Escherichia coli rlmI (Ribosomal RNA large subunit methyltransferase I)

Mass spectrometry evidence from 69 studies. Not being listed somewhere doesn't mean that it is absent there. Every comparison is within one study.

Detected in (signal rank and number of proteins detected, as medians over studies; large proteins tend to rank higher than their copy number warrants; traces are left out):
- cultured cells (Escherichia coli with Escherichia virus T7)  no. 720 of 2700 (1 study)
- cultured cells  no. 660 of 1800 (59 studies, middle half 520 to 850)
- cultured cells (Escherichia coli with Escherichia phage hildybeyeler)  no. 830 of 2400 (1 study)
- adhered cells  no. 620 of 1000 (1 study)
- cultured cells (Escherichia coli with Piromyces finnis)  no. 790 of 1600 (1 study)
- cultured cells (Escherichia coli with Eggerthella lenta)  no. 740 of 1300 (1 study)
- biofilm  no. 1100 of 2400 (1 study)

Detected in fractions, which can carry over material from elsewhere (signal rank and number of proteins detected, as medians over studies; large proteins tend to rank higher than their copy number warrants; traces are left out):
- cultured cells, ribosomes  no. 160 of 660 (1 study)
- cultured cells, OOPS interphase  no. 230 of 1100 (1 study)
- cultured cells, membrane vesicles, gradient fraction 2  no. 220 of 760 (1 study)
- cultured cells, soluble fraction  no. 400 of 2100 (1 study)
- cultured cells, 20S particles  no. 310 of 1100 (1 study)
- cultured cells, soluble high molecular weight fraction  no. 450 of 1800 (1 study)

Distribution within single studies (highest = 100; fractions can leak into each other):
- fractions of cultured cells: membrane vesicles, gradient fraction 2 100, membrane vesicles, gradient fraction 3 33, membrane vesicles, gradient fraction 11 29, membrane vesicles, gradient fraction 10 26, down to membrane vesicles, gradient fraction 5 14

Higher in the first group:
- 45 min outgrowth vs stationary phase (0 min) [Escherichia coli K-12 cells growing in LB]: 2.9× (n=2)
- 90 min outgrowth vs stationary phase (0 min) [Escherichia coli K-12 cells growing in LB]: 8.8× (n=2)
- nitroxoline-resistant mutant M10 vs wild type [Escherichia coli ATCC 25922 grown to early stationary phase in Mueller-Hinton broth]: 1.6× (n=4)
- glucose plus casamino acids vs glucose only, strain LY177 [Escherichia coli cells grown in M9 minimal medium]: 1.5× (n=3)
- EPEC-1 infection (2 h) vs uninfected [human SNU-C5 colorectal cancer cells]: 8.7× (n=2)
- EPEC-2 infection (2 h) vs uninfected [human SNU-C5 colorectal cancer cells]: 7.2× (n=2)
- EPEC-1 TirAA infection (2 h) vs uninfected [human SNU-C5 colorectal cancer cells]: 11× (n=2)

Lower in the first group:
- norvaline added vs no addition, editing-deficient IleRS [Escherichia coli K-12 cells]: 1.5× (n=4)
- periplasmic hGH production (DsbA signal peptide) vs empty vector [Escherichia coli W3110 Δrha cells carrying a rhamnose-inducible expression vector, grown in LB]: 2.2× (n=3)
- periplasmic hGH production (OmpA signal peptide) vs empty vector [Escherichia coli W3110 Δrha cells carrying a rhamnose-inducible expression vector, grown in LB]: 1.5× (n=3)
- periplasmic hGH production (PhoA signal peptide) vs empty vector [Escherichia coli W3110 Δrha cells carrying a rhamnose-inducible expression vector, grown in LB]: 2.1× (n=3)
- RNase digestion vs no RNase [OOPS interphase (protein-RNA adducts) from UV-cross-linked Escherichia coli cells]: 1.9× (n=4)

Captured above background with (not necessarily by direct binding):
- RpoB-SPA pull-down vs untagged K12 mock pull-down [anti-FLAG pull-downs from Escherichia coli K12 lysate with TEV elution]: 9.7× (n=3, technical repeats)
- Resc4 pull-down vs column without bait [soluble lysate of Escherichia coli on Ni-NTA columns]: 4.7× (n=2)

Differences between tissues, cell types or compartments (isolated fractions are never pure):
- outer membrane vesicles vs parent whole bacteria [Escherichia coli cultured cells]: 23× lower (n=3)